== Effect of 6 h auxin-induced UPF1 depletion on the proteome of human HCT116 cells ==

UPF1 is an RNA helicase essential for nonsense-mediated mRNA decay (NMD), which degrades transcripts carrying premature stop codons along with a set of normal mRNAs. In HCT116 colorectal cancer cells, UPF1 was fused to an auxin-inducible degron so that adding indole-3-acetic acid removes it within hours. Cells given auxin for 6 h were compared with cells given DMSO for the same time.

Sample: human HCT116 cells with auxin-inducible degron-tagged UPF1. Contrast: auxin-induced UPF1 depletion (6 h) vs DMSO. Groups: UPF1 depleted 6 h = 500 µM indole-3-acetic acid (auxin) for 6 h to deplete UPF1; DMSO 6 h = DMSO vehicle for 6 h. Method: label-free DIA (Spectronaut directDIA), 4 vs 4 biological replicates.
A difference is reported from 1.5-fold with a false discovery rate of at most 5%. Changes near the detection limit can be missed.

Of 8326 proteins compared, 52 were higher and 5 lower in “UPF1 depleted 6 h” than in “DMSO 6 h”.

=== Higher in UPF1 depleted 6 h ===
LTN1 | 5.1×
ATF3 | 4.9×
TAF1D | 4.1×
STC2 | 3.9×
ADAMTS14 | 3.5×
RASSF1 | 3.3×
GADD45B | 3.2×
BRF2 | 3.2×
SEC31A | 2.9×
WHAMM | 2.6×
FAM193A | 2.3×
KMT2B | 2.2×
HERPUD1 | 2.2×
TUFT1 | 2.2×
LDLR | 2.2×
GDF15 | 2.1×
TRNP1 | 2.1×
PTBP2 | 2.1×
TNFRSF12A | 2×
SCNN1A | 2×
TEP1 | 2×
LRIG2 | 2×
ZNF708 | 2×
TSPYL2 | 2×
PIDD1 | 2×
A0A6Q8PHD2 | 2×
SESN2 | 1.9×
ZFP36 | 1.9×
STYK1 | 1.9×
MAFF | 1.9×
CENPE | 1.9×
ATAD5 | 1.8×
IER3 | 1.8×
NAT9 | 1.8×
AGRN | 1.8×
DNAJB9 | 1.7×
ADGRG6 | 1.7×
ZFP36L1 | 1.7×
CENPJ | 1.7×
PLAU | 1.7×
BHLHA15 | 1.6×
DNA2 | 1.6×
PCSK9 | 1.6×
KDM5A | 1.6×
PRDM15 | 1.6×
SLC25A38 | 1.6×
DMWD | 1.6×
RIOK3 | 1.5×
ADGRG1 | 1.5×
CASC3 | 1.5×
DNMBP | 1.5×
GABARAPL1 | 1.5×

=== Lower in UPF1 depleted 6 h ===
UPF1 | 15×
ZIC2 | 2×
TNFRSF10D | 2×
TOB1 | 1.6×
SRD5A3 | 1.5×

Few proteins change this early. Those that rise include stress-responsive factors such as ATF3, GADD45B (whose mRNA is a well-known NMD target) and ZFP36, alongside LTN1 and PTBP2. The control received no auxin, so minor effects of auxin itself cannot be excluded.